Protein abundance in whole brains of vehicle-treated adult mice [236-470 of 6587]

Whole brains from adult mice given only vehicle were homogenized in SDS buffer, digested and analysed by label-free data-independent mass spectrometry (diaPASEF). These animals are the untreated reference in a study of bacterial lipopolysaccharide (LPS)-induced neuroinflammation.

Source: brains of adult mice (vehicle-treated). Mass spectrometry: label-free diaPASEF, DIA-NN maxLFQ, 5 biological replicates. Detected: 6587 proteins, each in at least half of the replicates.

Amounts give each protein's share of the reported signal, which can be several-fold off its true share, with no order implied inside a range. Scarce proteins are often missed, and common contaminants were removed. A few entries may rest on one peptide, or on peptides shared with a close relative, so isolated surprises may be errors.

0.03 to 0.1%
* Aak1
* Abi2
* Abr/Bcr
* Acaa1a
* Acad9
* Acadl
* Acat2
* Acly
* Acsl6
* Actr2
* Add1
* Add2
* Ahcy
* Ak1
* Ak3
* Akr1a1
* Akr1b1
* Aldh2
* Amph
* Ank2
* Ap2a2
* Apoa1
* Apoe
* Aprt
* Arf2
* Arpc3
* Asrgl1
* Atcay
* Atl1
* Atp1a2
* Atp1b3
* Atp2b2
* Atp5f1c
* Atp5if1
* Atp5mg
* Atp6v0d1
* Atp6v1e1
* Auh
* Baiap2
* Bcas1
* Bin1
* Blmh
* C1qbp
* Cadm3
* Cadm4
* Cadps
* Calb2
* Camk2b
* Canx
* Cap1
* Cap2
* Capza1/Capza2
* Capza2
* Cbr1
* Cct2
* Cct4
* Cct5
* Cct7
* Cct8
* Cdk5
* Cltb
* Cnrip1
* Cotl1
* Cplx2
* Cpne2/Cpne7/Cpne9/…
* Ctnnd2
* Cyfip2
* Dclk1
* Dctn2
* Ddah1
* Diras2
* Dmtn
* Dnm1l
* Dnm2/Dnm3
* Dnm3
* Dpysl4
* Dstn
* Dusp3
* Dync1li1
* Dynll1/Dynll2
* Echs1
* Eef1b
* Efhd1/Efhd2
* Efhd2
* Elane
* Enoph1
* Etfa
* Fabp3
* Fasn
* Fh
* Gars1
* Gatd1
* Gatd3
* Gls
* Gnaz
* Gnb4/Gnb2
* Gnb5
* Gng7
* Grhpr
* Gss
* Gsto1
* H3-5/H3c1/H3c2/…
* Hadhb
* Hagh
* Hdhd2
* Hebp1
* Hibadh
* Hnrnpa3
* Hnrnpu
* Hsp90b1
* Hspa1b/Hspa1a
* Hspa4l
* Hspa5
* Hsph1
* Hyou1
* Idh1
* Idh2
* Idh3g
* Inpp1
* Isoc2a
* Itpka
* Kif5c/Kif5a/Kif5b
* Kpnb1
* Lancl2
* Lap3
* Lgalsl
* Lrpprc
* Lsmem1
* Mag
* Map1b
* Mapre2
* Marcks
* Me3
* Myo5b/Myo5a
* Naca
* Nap1l1
* Nap1l4
* Napg
* Nckap1
* Ndel1
* Nptn
* Nrcam
* Park7
* Pde1b
* Pdha1
* Pea15
* Pfn1
* Pgd
* Pgm2l1
* Pgrmc1
* Phf24
* Phgdh
* Phyhipl/Phyhip
* Plcb1
* Plp1
* Plpbp
* Ppa1
* Ppid
* Ppp3r1
* Prdx3
* Prdx4
* Prkaca
* Prkar2a/Prkar2b
* Prkar2b
* Psma2
* Psma6
* Psmb5
* Psmc1
* Psmd1
* Psmd11
* Psmd2
* Ptges3
* Ptms
* Ptpa
* Ptpn23
* Ptprz1
* Purb
* Pygm
* Qdpr
* Rab2a
* Rab39b
* Rab3c
* Rac3/Rac1/Rac2
* Rala
* Rap2b
* Rpl15
* Rpl3
* Rpl4
* Rpl5
* Rpl6
* Rplp1
* Rps10
* Rps12
* Rps14
* Rps18
* Rps24
* Rps4x
* Rps7
* Rps9
* Rtn1
* Rtn3
* Rtn4
* Sars1
* Scrn3
* Septin11/Septin6
* Septin3
* Septin8
* Serpina3k/Serpina3m
* Sh3glb2
* Slc1a3
* Slc25a4/Slc25a5
* Slc2a3
* Slc3a2
* Snap25
* Sod1
* Sptb/Sptbn1
* Stx1a
* Stx1b
* Sv2a
* Syngr1
* Synj1
* Syp
* Taldo1
* Tceal5
* Tpm3-rs7
* Tpm3/Tpm1/Tpm2/…
* Tufm
* Ube2l3
* Ugp2
* Uso1
* Vapa
* Vat1l
* Vps29
* Vps35
* Vps45